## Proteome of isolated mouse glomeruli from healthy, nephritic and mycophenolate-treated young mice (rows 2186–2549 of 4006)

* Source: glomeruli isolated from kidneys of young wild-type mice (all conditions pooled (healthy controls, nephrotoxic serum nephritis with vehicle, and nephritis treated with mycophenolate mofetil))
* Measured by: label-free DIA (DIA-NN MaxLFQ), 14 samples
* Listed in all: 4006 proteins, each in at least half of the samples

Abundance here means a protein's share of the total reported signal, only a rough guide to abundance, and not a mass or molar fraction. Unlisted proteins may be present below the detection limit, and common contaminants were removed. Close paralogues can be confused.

Rank,Gene name,Accession,Name,Abundance (ppm),Detected in
2186,Tm9sf4,Q8BH24,Transmembrane 9 superfamily member 4,38,11/14
2187,Ston1,Q8CDJ8,Stonin-1,38,14/14
2188,Abce1,P61222,ATP-binding cassette sub-family E member 1,38,14/14
2189,Slc23a1,Q9Z2J0,Solute carrier family 23 member 1,38,14/14
2190,Ewsr1,Q61545,RNA-binding protein EWS,38,12/14
2191,Xrn2,Q9DBR1,5'-3' exoribonuclease 2,38,12/14
2192,Bnip1,Q6QD59,Vesicle transport protein SEC20,38,11/14
2193,Dock8,Q8C147,Dedicator of cytokinesis protein 8,38,13/14
2194,Uba2,Q9Z1F9,SUMO-activating enzyme subunit 2,38,13/14
2195,Psmb4,P99026,Proteasome subunit beta type-4,38,10/14
2196,Pfdn2,O70591,Prefoldin subunit 2,38,11/14
2197,Pip4p1,Q3TWL2,"Type 1 phosphatidylinositol 4,5-bisphosphate 4-phosphatase",38,12/14
2198,Mrpl40,Q9Z2Q5,Large ribosomal subunit protein mL40,38,14/14
2199,Amdhd2,Q8JZV7,N-acetylglucosamine-6-phosphate deacetylase,38,11/14
2200,Rrp9,Q91WM3,U3 small nucleolar RNA-interacting protein 2,38,14/14
2201,Cmpk2,Q3U5Q7,"UMP-CMP kinase 2, mitochondrial",38,11/14
2202,Gtpbp4,Q99ME9,GTP-binding protein 4,38,13/14
2203,Dctn5,Q9QZB9,Dynactin subunit 5,38,13/14
2204,Pepd,Q11136,Xaa-Pro dipeptidase,38,12/14
2205,Cul2,Q9D4H8,Cullin-2,37,13/14
2206,Cd40,P27512,Tumor necrosis factor receptor superfamily member 5,37,12/14
2207,Nploc4,P60670,Nuclear protein localization protein 4 homolog,37,13/14
2208,Ncbp1,Q3UYV9,Nuclear cap-binding protein subunit 1,37,13/14
2209,Svil,Q8K4L3,Supervillin,37,14/14
2210,Aqr,Q8CFQ3,RNA helicase aquarius,37,14/14
2211,Stx8,O88983,Syntaxin-8,37,12/14
2212,Aup1,P70295,Lipid droplet-regulating VLDL assembly factor AUP1,37,7/14
2213,Hnrnpdl,Q9Z130,Heterogeneous nuclear ribonucleoprotein D-like,37,11/14
2214,Pfdn6,Q03958,Prefoldin subunit 6,37,12/14
2215,Pdxdc1,Q99K01,Pyridoxal-dependent decarboxylase domain-containing protein 1,37,14/14
2216,Cdh13,Q9WTR5,Cadherin-13,37,12/14
2217,Dnajc10,Q9DC23,DnaJ homolog subfamily C member 10,37,12/14
2218,Adgrg1,Q8K209,Adhesion G-protein coupled receptor G1,37,11/14
2219,Numb,Q9QZS3,Protein numb homolog,37,9/14
2220,Rcn2,Q8BP92,Reticulocalbin-2,37,11/14
2221,Vps13a,Q5H8C4,Intermembrane lipid transfer protein VPS13A,37,14/14
2222,Rcl1,Q9JJT0,RNA 3'-terminal phosphate cyclase-like protein,37,11/14
2223,Brpf1,B2RRD7,Peregrin,37,12/14
2224,Arhgef17,Q80U35,Rho guanine nucleotide exchange factor 17,37,13/14
2225,Mrps26,Q80ZS3,Small ribosomal subunit protein mS26,37,10/14
2226,Ppp2r5a,Q6PD03,Serine/threonine-protein phosphatase 2A 56 kDa regulatory subunit alpha isoform,37,10/14
2227,Plod2,Q9R0B9,"Procollagen-lysine,2-oxoglutarate 5-dioxygenase 2",37,13/14
2228,Abcc2,Q8VI47,ATP-binding cassette sub-family C member 2,37,14/14
2229,Aars1,Q8BGQ7,"Alanine--tRNA ligase, cytoplasmic",37,13/14
2230,Foxred1,Q3TQB2,FAD-dependent oxidoreductase domain-containing protein 1,37,11/14
2231,Map2k1,P31938,Dual specificity mitogen-activated protein kinase kinase 1,36,11/14
2232,Erc1,Q99MI1,ELKS/Rab6-interacting/CAST family member 1,36,13/14
2233,Pip5k1c,O70161,Phosphatidylinositol 4-phosphate 5-kinase type-1 gamma,36,13/14
2234,Trmt10c,Q3UFY8,tRNA methyltransferase 10 homolog C,36,14/14
2235,Plekho2,Q8K124,Pleckstrin homology domain-containing family O member 2,36,13/14
2236,Tpp2,Q64514,Tripeptidyl-peptidase 2,36,12/14
2237,Fhl1,P97447,Four and a half LIM domains protein 1,36,13/14
2238,Ces1f,Q91WU0,Carboxylesterase 1F,36,13/14
2239,Nedd4l,Q8CFI0,E3 ubiquitin-protein ligase NEDD4-like,36,12/14
2240,Mep1a,P28825,Meprin A subunit alpha,36,8/14
2241,Flt4,P35917,Vascular endothelial growth factor receptor 3,36,12/14
2242,Gtf3c4,Q8BMQ2,General transcription factor 3C polypeptide 4,36,14/14
2243,Srrm1,Q52KI8,Serine/arginine repetitive matrix protein 1,36,11/14
2244,Puf60,Q3UEB3,Poly(U)-binding-splicing factor PUF60,36,13/14
2245,As3mt,Q91WU5,Arsenite methyltransferase,36,11/14
2246,C1qbp,O35658,"Complement component 1 Q subcomponent-binding protein, mitochondrial",36,11/14
2247,Bcap29,Q61334,B-cell receptor-associated protein 29,36,13/14
2248,Bcl7b,Q921K9,B-cell CLL/lymphoma 7 protein family member B,36,12/14
2249,Atp9a,O70228,Probable phospholipid-transporting ATPase IIA,36,11/14
2250,Mospd2,Q9CWP6,Motile sperm domain-containing protein 2,36,12/14
2251,Vps26b,Q8C0E2,Vacuolar protein sorting-associated protein 26B,36,13/14
2252,Cdc23,Q8BGZ4,Cell division cycle protein 23 homolog,36,11/14
2253,Snap29,Q9ERB0,Synaptosomal-associated protein 29,36,14/14
2254,Rcc2,Q8BK67,Protein RCC2,36,12/14
2255,Ttr,P07309,Transthyretin,36,11/14
2256,Gtf3c1,Q8K284,General transcription factor 3C polypeptide 1,36,14/14
2257,Klc4,Q9DBS5,Kinesin light chain 4,36,14/14
2258,C1s1,Q8CG14,Complement C1s-1 subcomponent,36,13/14
2259,Tbl2,Q9R099,Transducin beta-like protein 2,36,12/14
2260,Cpsf1,Q9EPU4,Cleavage and polyadenylation specificity factor subunit 1,36,14/14
2261,Tars1,Q9D0R2,"Threonine--tRNA ligase 1, cytoplasmic",36,12/14
2262,Hip1r,Q9JKY5,Huntingtin-interacting protein 1-related protein,35,13/14
2263,Bpnt2,Q80V26,"Golgi-resident adenosine 3',5'-bisphosphate 3'-phosphatase",35,9/14
2264,Sirpa,P97797,Tyrosine-protein phosphatase non-receptor type substrate 1,35,11/14
2265,Xpc,P51612,DNA repair protein complementing XP-C cells homolog,35,10/14
2266,Acss2,Q9QXG4,"Acetyl-coenzyme A synthetase, cytoplasmic",35,11/14
2267,Naa15,Q80UM3,"N-alpha-acetyltransferase 15, NatA auxiliary subunit",35,11/14
2268,Srp68,Q8BMA6,Signal recognition particle subunit SRP68,35,11/14
2269,Adk,P55264,Adenosine kinase,35,12/14
2270,Tnks1bp1,P58871,182 kDa tankyrase-1-binding protein,35,13/14
2271,Brox,Q8K2Q7,BRO1 domain-containing protein BROX,35,11/14
2272,Ppih,Q9D868,Peptidyl-prolyl cis-trans isomerase H,35,10/14
2273,Treh,Q9JLT2,Trehalase,35,11/14
2274,Rabgap1,A2AWA9,Rab GTPase-activating protein 1,35,13/14
2275,Spg21,Q9CQC8,Maspardin,35,13/14
2276,Mrpl58,Q8R035,Large ribosomal subunit protein mL62,35,14/14
2277,Gclc,P97494,Glutamate--cysteine ligase catalytic subunit,35,13/14
2278,Prpf31,Q8CCF0,U4/U6 small nuclear ribonucleoprotein Prp31,35,12/14
2279,Swap70,Q6A028,Switch-associated protein 70,35,12/14
2280,Gprc5c,Q8K3J9,G-protein coupled receptor family C group 5 member C,35,11/14
2281,Rhbg,Q8BUX5,Ammonium transporter Rh type B,35,10/14
2282,Adnp,Q9Z103,Activity-dependent neuroprotector homeobox protein,35,13/14
2283,Map1s,Q8C052,Microtubule-associated protein 1S,35,13/14
2284,Ndufaf4,Q9D1H6,NADH dehydrogenase [ubiquinone] 1 alpha subcomplex assembly factor 4,35,13/14
2285,Efnb1,P52795,Ephrin-B1,35,13/14
2286,Fdx1,P46656,"Adrenodoxin, mitochondrial",35,12/14
2287,Slc15a2,Q9ES07,Solute carrier family 15 member 2,35,14/14
2288,Lyz2,P08905,Lysozyme C-2,35,10/14
2289,Srsf5,O35326,Serine/arginine-rich splicing factor 5,35,10/14
2290,Ascc3,E9PZJ8,Activating signal cointegrator 1 complex subunit 3,35,11/14
2291,Ripk1,Q60855,Receptor-interacting serine/threonine-protein kinase 1,35,14/14
2292,Acox2,Q9QXD1,Peroxisomal acyl-coenzyme A oxidase 2,35,14/14
2293,Syne1,Q6ZWR6,Nesprin-1,35,13/14
2294,Mfn1,Q811U4,Mitofusin-1,35,13/14
2295,Stag2,O35638,Cohesin subunit SA-2,35,12/14
2296,Daam1,Q8BPM0,Disheveled-associated activator of morphogenesis 1,35,13/14
2297,Nelfb,Q8C4Y3,Negative elongation factor B,35,14/14
2298,Mrpl49,Q9CQ40,Large ribosomal subunit protein mL49,35,14/14
2299,Larp4,Q8BWW4,La-related protein 4,34,11/14
2300,Arl15,Q8BGR6,ADP-ribosylation factor-like protein 15,34,9/14
2301,Ccdc124,Q9D8X2,Coiled-coil domain-containing protein 124,34,11/14
2302,Rbm4/Rbm4b,Q8C7Q4,RNA-binding protein 4,34,11/14
2303,Thbd,P15306,Thrombomodulin,34,11/14
2304,Mki67,E9PVX6,Proliferation marker protein Ki-67,34,13/14
2305,Daam2,Q80U19,Disheveled-associated activator of morphogenesis 2,34,11/14
2306,Mrpl16,Q99N93,Large ribosomal subunit protein uL16m,34,12/14
2307,Kng1,O08677,Kininogen-1,34,13/14
2308,Gvin1,Q80SU7,Interferon-induced very large GTPase 1,34,12/14
2309,Aip,O08915,AH receptor-interacting protein,34,12/14
2310,G3bp2,P97379,Ras GTPase-activating protein-binding protein 2,34,13/14
2311,P2rx1,P51576,P2X purinoceptor 1,34,9/14
2312,Pacs1,Q8K212,Phosphofurin acidic cluster sorting protein 1,34,11/14
2313,Supt6h,Q62383,Transcription elongation factor SPT6,34,11/14
2314,Slc25a45,Q8CFJ7,Solute carrier family 25 member 45,34,11/14
2315,Patj,Q63ZW7,InaD-like protein,34,12/14
2316,Cstf2t,Q8C7E9,Cleavage stimulation factor subunit 2 tau variant,34,14/14
2317,Fcho2,Q3UQN2,F-BAR domain only protein 2,34,11/14
2318,Dst,Q91ZU6,Dystonin,34,13/14
2319,Sgpp1,Q9JI99,Sphingosine-1-phosphate phosphatase 1,34,13/14
2320,Cnp,P16330,"2',3'-cyclic-nucleotide 3'-phosphodiesterase",34,13/14
2321,Stab1,Q8R4Y4,Stabilin-1,34,11/14
2322,Rab24,P35290,Ras-related protein Rab-24,34,12/14
2323,Cdc42bpa,Q3UU96,Serine/threonine-protein kinase MRCK alpha,34,12/14
2324,Galc,P54818,Galactocerebrosidase,34,10/14
2325,Dcps,Q9DAR7,m7GpppX diphosphatase,33,13/14
2326,Ints7,Q7TQK1,Integrator complex subunit 7,33,11/14
2327,Lcp1,Q61233,Plastin-2,33,13/14
2328,Arfgef2,A2A5R2,Brefeldin A-inhibited guanine nucleotide-exchange protein 2,33,12/14
2329,Ogt,Q8CGY8,UDP-N-acetylglucosamine--peptide N-acetylglucosaminyltransferase 110 kDa subunit,33,12/14
2330,Sorl1,O88307,Sortilin-related receptor,33,14/14
2331,Hcls1,P49710,Hematopoietic lineage cell-specific protein,33,11/14
2332,Pacsin3,Q99JB8,Protein kinase C and casein kinase II substrate protein 3,33,13/14
2333,Vasp,P70460,Vasodilator-stimulated phosphoprotein,33,13/14
2334,Slc22a5,Q9Z0E8,Organic cation/carnitine transporter 2,33,13/14
2335,Efemp1,Q8BPB5,EGF-containing fibulin-like extracellular matrix protein 1,33,7/14
2336,Guf1,Q8C3X4,"Translation factor Guf1, mitochondrial",33,12/14
2337,Zbtb20,Q8K0L9,Zinc finger and BTB domain-containing protein 20,33,10/14
2338,Phpt1,Q9DAK9,14 kDa phosphohistidine phosphatase,33,12/14
2339,Cox7a2l,Q61387,"Cytochrome c oxidase subunit 7A2-like, mitochondrial",33,14/14
2340,Farp1,F8VPU2,"FERM, ARHGEF and pleckstrin domain-containing protein 1",33,12/14
2341,Yy1,Q00899,Transcriptional repressor protein YY1,33,12/14
2342,Coq7,P97478,"NADPH-dependent 3-demethoxyubiquinone 3-hydroxylase, mitochondrial",33,12/14
2343,Eno3,P21550,Beta-enolase,33,13/14
2344,Drg2,Q9QXB9,Developmentally-regulated GTP-binding protein 2,33,11/14
2345,Ecpas,Q6PDI5,Proteasome adapter and scaffold protein ECM29,33,12/14
2346,Csnk1a1,Q8BK63,Casein kinase I isoform alpha,33,13/14
2347,Cdv3,Q4VAA2,Protein CDV3,33,14/14
2348,Trabd,Q99JY4,TraB domain-containing protein,33,11/14
2349,Dnajc5,P60904,DnaJ homolog subfamily C member 5,33,13/14
2350,Mrpl37,Q921S7,Large ribosomal subunit protein mL37,33,11/14
2351,Tbc1d10b,Q8BHL3,TBC1 domain family member 10B,33,12/14
2352,Polb,Q8K409,DNA polymerase beta,32,11/14
2353,Ddx50,Q99MJ9,ATP-dependent RNA helicase DDX50,32,14/14
2354,Gusb,P12265,Beta-glucuronidase,32,8/14
2355,Naa50,Q6PGB6,N-alpha-acetyltransferase 50,32,14/14
2356,Atp5mk,Q78IK2,"ATP synthase F(0) complex subunit k, mitochondrial",32,13/14
2357,Calml4,Q91WQ9,Calmodulin-like protein 4,32,14/14
2358,Copg2,Q9QXK3,Coatomer subunit gamma-2,32,11/14
2359,Tbc1d9b,Q5SVR0,TBC1 domain family member 9B,32,13/14
2360,Npl,Q9DCJ9,N-acetylneuraminate lyase,32,11/14
2361,Plxnd1,Q3UH93,Plexin-D1,32,11/14
2362,Exoc8,Q6PGF7,Exocyst complex component 8,32,12/14
2363,Dmd,P11531,Dystrophin,32,12/14
2364,Tra2b,P62996,Transformer-2 protein homolog beta,32,12/14
2365,Snrpd1,P62315,Small nuclear ribonucleoprotein Sm D1,32,9/14
2366,Rbm39,Q8VH51,RNA-binding protein 39,32,13/14
2367,Dnajb1,Q9QYJ3,DnaJ homolog subfamily B member 1,32,12/14
2368,Llgl2,Q3TJ91,LLGL scribble cell polarity complex component 2,32,8/14
2369,Txndc17,Q9CQM5,Thioredoxin domain-containing protein 17,32,10/14
2370,Nup93,Q8BJ71,Nuclear pore complex protein Nup93,32,12/14
2371,Mrps30,Q9D0G0,Large ribosomal subunit protein mL65,32,11/14
2372,Mmab,Q9D273,Corrinoid adenosyltransferase MMAB,32,10/14
2373,Thoc3,Q8VE80,THO complex subunit 3,32,12/14
2374,Pard6b,Q9JK83,Partitioning defective 6 homolog beta,32,10/14
2375,Ahsa1,Q8BK64,Activator of 90 kDa heat shock protein ATPase homolog 1,32,14/14
2376,Wasl,Q91YD9,Actin nucleation-promoting factor WASL,32,10/14
2377,Brd4,Q9ESU6,Bromodomain-containing protein 4,32,13/14
2378,Maip1,Q8BHE8,"m-AAA protease-interacting protein 1, mitochondrial",32,12/14
2379,Pdcl3,Q8BVF2,Phosducin-like protein 3,32,13/14
2380,Snrpf,P62307,Small nuclear ribonucleoprotein F,32,12/14
2381,Q8VE95,Q8VE95,UPF0598 protein C8orf82 homolog,32,14/14
2382,Rexo2,Q9D8S4,"Oligoribonuclease, mitochondrial",31,8/14
2383,Exoc4,O35382,Exocyst complex component 4,31,14/14
2384,Rhod,P97348,Rho-related GTP-binding protein RhoD,31,12/14
2385,Sin3a,Q60520,Paired amphipathic helix protein Sin3a,31,12/14
2386,Rab1b,Q9D1G1,Ras-related protein Rab-1B,31,11/14
2387,Cyb5r1,Q9DB73,NADH-cytochrome b5 reductase 1,31,11/14
2388,Npepps,Q11011,Puromycin-sensitive aminopeptidase,31,11/14
2389,Gmps,Q3THK7,GMP synthase [glutamine-hydrolyzing],31,13/14
2390,Ppp1r12c,Q3UMT1,Protein phosphatase 1 regulatory subunit 12C,31,13/14
2391,Mcu,Q3UMR5,"Calcium uniporter protein, mitochondrial",31,8/14
2392,Chic2,Q9D9G3,Cysteine-rich hydrophobic domain-containing protein 2,31,11/14
2393,Fbxo6,Q9QZN4,F-box only protein 6,31,10/14
2394,Lox,P28301,Protein-lysine 6-oxidase,31,12/14
2395,Mov10,P23249,Putative helicase MOV-10,31,12/14
2396,Hmox2,O70252,Heme oxygenase 2,31,11/14
2397,Nup133,Q8R0G9,Nuclear pore complex protein Nup133,31,11/14
2398,C2cd2,E9Q3C1,C2 domain-containing protein 2,31,11/14
2399,Isca2,Q9DCB8,"Iron-sulfur cluster assembly 2 homolog, mitochondrial",31,10/14
2400,Mrto4,Q9D0I8,mRNA turnover protein 4 homolog,31,10/14
2401,Gars1,Q9CZD3,Glycine--tRNA ligase,31,11/14
2402,Pigt,Q8BXQ2,GPI-anchor transamidase component PIGT,31,9/14
2403,Hgsnat,Q3UDW8,Heparan-alpha-glucosaminide N-acetyltransferase,31,11/14
2404,Micu1,Q8VCX5,"Calcium uptake protein 1, mitochondrial",31,14/14
2405,Atp6v0d2,Q80SY3,V-type proton ATPase subunit d 2,31,10/14
2406,Acap2,Q6ZQK5,"Arf-GAP with coiled-coil, ANK repeat and PH domain-containing protein 2",31,12/14
2407,Arl1,P61211,ADP-ribosylation factor-like protein 1,31,9/14
2408,Strap,Q9Z1Z2,Serine-threonine kinase receptor-associated protein,31,11/14
2409,Pi16,Q9ET66,Peptidase inhibitor 16,31,13/14
2410,Sun1,Q9D666,SUN domain-containing protein 1,31,11/14
2411,Gsk3b,Q9WV60,Glycogen synthase kinase-3 beta,31,12/14
2412,Pgm1,Q9D0F9,Phosphoglucomutase-1,31,14/14
2413,Abhd12,Q99LR1,Lysophosphatidylserine lipase ABHD12,30,11/14
2414,Rpgr,Q9R0X5,X-linked retinitis pigmentosa GTPase regulator,30,11/14
2415,Q80WR5,Q80WR5,UPF0688 protein C1orf174 homolog,30,14/14
2416,Dctn4,Q8CBY8,Dynactin subunit 4,30,13/14
2417,Gcsh,Q91WK5,"Glycine cleavage system H protein, mitochondrial",30,9/14
2418,Sec23b,Q9D662,Protein transport protein Sec23B,30,11/14
2419,Sirt2,Q8VDQ8,NAD-dependent protein deacetylase sirtuin-2,30,11/14
2420,Fkbp8,O35465,Peptidyl-prolyl cis-trans isomerase FKBP8,30,11/14
2421,Rps28,P62858,Small ribosomal subunit protein eS28,30,13/14
2422,Cnot1,Q6ZQ08,CCR4-NOT transcription complex subunit 1,30,11/14
2423,C1qtnf1,Q9QXP7,Complement C1q tumor necrosis factor-related protein 1,30,10/14
2424,Slc9a3,G3X939,Sodium/hydrogen exchanger 3,30,14/14
2425,Ppm1f,Q8CGA0,Protein phosphatase 1F,30,11/14
2426,Vps25,Q9CQ80,Vacuolar protein-sorting-associated protein 25,30,10/14
2427,Tcea1,P10711,Transcription elongation factor A protein 1,30,13/14
2428,Ranbp1,P34022,Ran-specific GTPase-activating protein,30,10/14
2429,Ddt,O35215,D-dopachrome decarboxylase,30,10/14
2430,Tnfaip8,Q921Z5,Tumor necrosis factor alpha-induced protein 8,30,8/14
2431,Acyp2,P56375,Acylphosphatase-2,30,14/14
2432,Htatip2,Q9Z2G9,Protein HTATIP2,30,13/14
2433,Hnrnph2,P70333,Heterogeneous nuclear ribonucleoprotein H2,30,13/14
2434,Nos3,P70313,Nitric oxide synthase 3,30,11/14
2435,Amn,Q99JB7,Protein amnionless,30,14/14
2436,Yars2,Q8BYL4,"Tyrosine--tRNA ligase, mitochondrial",30,11/14
2437,Fmo5,P97872,Flavin-containing monooxygenase 5,30,10/14
2438,Vnn1,Q9Z0K8,Pantetheinase,30,14/14
2439,Ptma,P26350,Prothymosin alpha,30,14/14
2440,Snta1,Q61234,Alpha-1-syntrophin,30,11/14
2441,Cpsf3,Q9QXK7,Cleavage and polyadenylation specificity factor subunit 3,30,11/14
2442,Trappc12,Q8K2L8,Trafficking protein particle complex subunit 12,30,13/14
2443,Rab3d,P35276,Ras-related protein Rab-3D,30,9/14
2444,Strn4,P58404,Striatin-4,29,13/14
2445,Hspa2,P17156,Heat shock-related 70 kDa protein 2,29,11/14
2446,Meak7,Q8K0P3,MTOR-associated protein MEAK7,29,11/14
2447,Rbpms,Q9WVB0,RNA-binding protein with multiple splicing,29,8/14
2448,Rbm12,Q8R4X3,RNA-binding protein 12,29,11/14
2449,Slc9a1,Q61165,Sodium/hydrogen exchanger 1,29,14/14
2450,Asap1,Q9QWY8,"Arf-GAP with SH3 domain, ANK repeat and PH domain-containing protein 1",29,12/14
2451,Ltn1,Q6A009,E3 ubiquitin-protein ligase listerin,29,13/14
2452,Cops3,O88543,COP9 signalosome complex subunit 3,29,10/14
2453,Ddn,Q80TS7,Dendrin,29,14/14
2454,Clcc1,Q99LI2,Chloride channel CLIC-like protein 1,29,7/14
2455,Mbd2,Q9Z2E1,Methyl-CpG-binding domain protein 2,29,12/14
2456,Specc1,Q5SXY1,Cytospin-B,29,14/14
2457,Mcm2,P97310,DNA replication licensing factor MCM2,29,11/14
2458,Ero1a,Q8R180,ERO1-like protein alpha,29,11/14
2459,Acp2,P24638,Lysosomal acid phosphatase,29,11/14
2460,Nfkb1,P25799,Nuclear factor NF-kappa-B p105 subunit,29,11/14
2461,Mtrex,Q9CZU3,Exosome RNA helicase MTR4,29,11/14
2462,Phip,Q8VDD9,PH-interacting protein,29,12/14
2463,Galm,Q8K157,Galactose mutarotase,29,12/14
2464,Pdk3,Q922H2,"[Pyruvate dehydrogenase (acetyl-transferring)] kinase isozyme 3, mitochondrial",29,8/14
2465,Gatad2a,Q8CHY6,Transcriptional repressor p66 alpha,29,13/14
2466,Arhgap26,Q6ZQ82,Rho GTPase-activating protein 26,29,13/14
2467,Cdk11b,P24788,Cyclin-dependent kinase 11B,29,8/14
2468,Cops7a,Q9CZ04,COP9 signalosome complex subunit 7a,29,11/14
2469,Enah,Q03173,Protein enabled homolog,29,11/14
2470,Exoc5,Q3TPX4,Exocyst complex component 5,29,11/14
2471,Crk,Q64010,Adapter molecule crk,29,8/14
2472,Rab11fip5,Q8R361,Rab11 family-interacting protein 5,29,13/14
2473,Nxt2/Nxt1,Q3UNA4,NTF2-related export protein 2,29,10/14
2474,Eef1e1,Q9D1M4,Eukaryotic translation elongation factor 1 epsilon-1,29,11/14
2475,Serping1,P97290,Plasma protease C1 inhibitor,29,11/14
2476,Acsm5,Q8BGA8,"Acyl-coenzyme A synthetase ACSM5, mitochondrial",28,14/14
2477,Kctd13,Q8BGV7,BTB/POZ domain-containing adapter for CUL3-mediated RhoA degradation protein 1,28,8/14
2478,Eif4g3,Q80XI3,Eukaryotic translation initiation factor 4 gamma 3,28,13/14
2479,Csrp2,P97314,Cysteine and glycine-rich protein 2,28,10/14
2480,Wdr43,Q6ZQL4,WD repeat-containing protein 43,28,13/14
2481,Lars2,Q8VDC0,"Probable leucine--tRNA ligase, mitochondrial",28,13/14
2482,Ptcd3,Q14C51,Small ribosomal subunit protein mS39,28,9/14
2483,Ccdc12,Q8R344,Coiled-coil domain-containing protein 12,28,11/14
2484,Csad,Q9DBE0,Cysteine sulfinic acid decarboxylase,28,11/14
2485,Syngr1,O55100,Synaptogyrin-1,28,14/14
2486,Unc45a,Q99KD5,Protein unc-45 homolog A,28,11/14
2487,Acy1,Q99JW2,Aminoacylase-1,28,12/14
2488,Psmb10,O35955,Proteasome subunit beta type-10,28,13/14
2489,Gucy1b1,O54865,Guanylate cyclase soluble subunit beta-1,28,12/14
2490,Kat8,Q9D1P2,Histone acetyltransferase KAT8,28,11/14
2491,Trmt2a,Q8BNV1,tRNA (uracil-5-)-methyltransferase homolog A,28,11/14
2492,Eif2a,Q8BJW6,Eukaryotic translation initiation factor 2A,28,14/14
2493,Usp10,P52479,Ubiquitin carboxyl-terminal hydrolase 10,28,12/14
2494,Fads1,Q920L1,Acyl-CoA (8-3)-desaturase,28,11/14
2495,Wfs1,P56695,Wolframin,28,14/14
2496,Galnt1,O08912,Polypeptide N-acetylgalactosaminyltransferase 1,28,13/14
2497,Cpsf2,O35218,Cleavage and polyadenylation specificity factor subunit 2,28,11/14
2498,Capn1,O35350,Calpain-1 catalytic subunit,28,11/14
2499,Dhrs7b,Q99J47,Dehydrogenase/reductase SDR family member 7B,28,13/14
2500,Mrpl44,Q9CY73,Large ribosomal subunit protein mL44,28,13/14
2501,Rcsd1,Q3UZA1,CapZ-interacting protein,28,13/14
2502,Btf3,Q64152,Transcription factor BTF3,28,9/14
2503,Mrc2,Q64449,C-type mannose receptor 2,28,11/14
2504,Spryd7,Q3TFQ1,SPRY domain-containing protein 7,28,9/14
2505,Atp11a,P98197,Phospholipid-transporting ATPase IH,28,13/14
2506,Tapt1,Q4VBD2,Transmembrane anterior posterior transformation protein 1,28,14/14
2507,Rbm47,Q91WT8,RNA-binding protein 47,28,14/14
2508,Rad21,Q61550,Double-strand-break repair protein rad21 homolog,27,14/14
2509,Galnt11,Q921L8,Polypeptide N-acetylgalactosaminyltransferase 11,27,9/14
2510,Ppp1r7,Q3UM45,Protein phosphatase 1 regulatory subunit 7,27,10/14
2511,Bsdc1,Q80Y55,BSD domain-containing protein 1,27,12/14
2512,Eif3f,Q9DCH4,Eukaryotic translation initiation factor 3 subunit F,27,8/14
2513,Abhd16a,Q9Z1Q2,Phosphatidylserine lipase ABHD16A,27,14/14
2514,Vps33b,P59016,Vacuolar protein sorting-associated protein 33B,27,12/14
2515,Endog,O08600,"Endonuclease G, mitochondrial",27,8/14
2516,Dhx29,Q6PGC1,ATP-dependent RNA helicase DHX29,27,13/14
2517,Eloc,P83940,Elongin-C,27,13/14
2518,Cdhr5,Q8VHF2,Cadherin-related family member 5,27,13/14
2519,Timp3,P39876,Metalloproteinase inhibitor 3,27,7/14
2520,Arvcf,P98203,Splicing regulator ARVCF,27,14/14
2521,Rnf213,E9Q555,E3 ubiquitin-protein ligase RNF213,27,12/14
2522,Alad,P10518,Delta-aminolevulinic acid dehydratase,27,11/14
2523,Fut11,Q8BHC9,GDP-fucose protein O-fucosyltransferase 4,27,11/14
2524,Nasp,Q99MD9,Nuclear autoantigenic sperm protein,27,12/14
2525,Ubqln2,Q9QZM0,Ubiquilin-2,27,14/14
2526,Ppa1,Q9D819,Inorganic pyrophosphatase,27,10/14
2527,Fhod1,Q6P9Q4,FH1/FH2 domain-containing protein 1,27,11/14
2528,Wdfy3,Q6VNB8,WD repeat and FYVE domain-containing protein 3,27,13/14
2529,Akr1b7,P21300,Aldo-keto reductase family 1 member B7,27,8/14
2530,Ppp3r1,Q63810,Calcineurin subunit B type 1,27,14/14
2531,B3glct,Q8BHT6,"Beta-1,3-glucosyltransferase",27,8/14
2532,Ctsh,P49935,Pro-cathepsin H,27,7/14
2533,Ldlrap1,Q8C142,Low density lipoprotein receptor adapter protein 1,27,13/14
2534,Celf1,P28659,CUGBP Elav-like family member 1,27,10/14
2535,Acsl4,Q9QUJ7,Long-chain-fatty-acid--CoA ligase 4,27,11/14
2536,Vwa1,Q8R2Z5,von Willebrand factor A domain-containing protein 1,27,12/14
2537,Clasp2,Q8BRT1,CLIP-associating protein 2,27,12/14
2538,Gorasp2,Q99JX3,Golgi reassembly-stacking protein 2,27,10/14
2539,Dennd1a,Q8K382,DENN domain-containing protein 1A,26,11/14
2540,Hdac7,Q8C2B3,Histone deacetylase 7,26,10/14
2541,Ptprk,P35822,Receptor-type tyrosine-protein phosphatase kappa,26,10/14
2542,Rab3gap1,Q80UJ7,Rab3 GTPase-activating protein catalytic subunit,26,12/14
2543,Sgta,Q8BJU0,Small glutamine-rich tetratricopeptide repeat-containing protein alpha,26,7/14
2544,Pde8a,O88502,"High affinity cAMP-specific and IBMX-insensitive 3',5'-cyclic phosphodiesterase 8A",26,12/14
2545,Tbx3,P70324,T-box transcription factor TBX3,26,10/14
2546,Myh6,Q02566,Myosin-6,26,14/14
2547,Rpl18a,P62717,Large ribosomal subunit protein eL20,26,7/14
2548,Pik3c2a,Q61194,Phosphatidylinositol 4-phosphate 3-kinase C2 domain-containing subunit alpha,26,11/14
2549,Nup98,Q6PFD9,Nuclear pore complex protein Nup98-Nup96,26,11/14